## Drosophila melanogaster Cyt-c1, Cytochrome c1, isoform A

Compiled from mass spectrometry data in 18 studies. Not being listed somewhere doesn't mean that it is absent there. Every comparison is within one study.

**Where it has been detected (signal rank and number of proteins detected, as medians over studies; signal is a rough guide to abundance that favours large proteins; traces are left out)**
- head; #89 of 5300 (3 studies, 88 to 240)
- whole body; #82 of 4300 (2 studies, 65 to 100)
- flight muscle; #71 of 2200 (1 study)
- prepupa; #260 of 6900 (1 study)
- midgut; #170 of 1400 (3 studies, 140 to 220)
- larva; #330 of 5100 (2 studies, 270 to 380)
- testis; #710 of 5700 (1 study)
- trachea; #390 of 700 (1 study)
- S2R+ cells; #1300 of 4200 (1 study)
- embryo; #960 of 1600 (1 study)

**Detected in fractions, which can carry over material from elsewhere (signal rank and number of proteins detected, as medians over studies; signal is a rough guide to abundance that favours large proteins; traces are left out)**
- Kc167 cells, nucleus; #52 of 3600 (1 study)
- L2-4 cells, final pellet; #230 of 3300 (1 study)
- L2-4 cells, membranes; #260 of 3900 (1 study)
- brain, mitochondria; #210 of 2000 (1 study)
- embryo, nucleus; #470 of 3600 (1 study)
- L2-4 cells, soluble nuclear extract; #540 of 3800 (1 study)
- L2-4 cells, chromatin; #940 of 3400 (1 study)

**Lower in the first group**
- salm knockdown vs wild type [indirect flight muscles of adult Drosophila melanogaster]: 5.5× (n=2)

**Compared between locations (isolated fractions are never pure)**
- jump muscle vs flight muscle [Drosophila melanogaster]: 21× lower (n=2)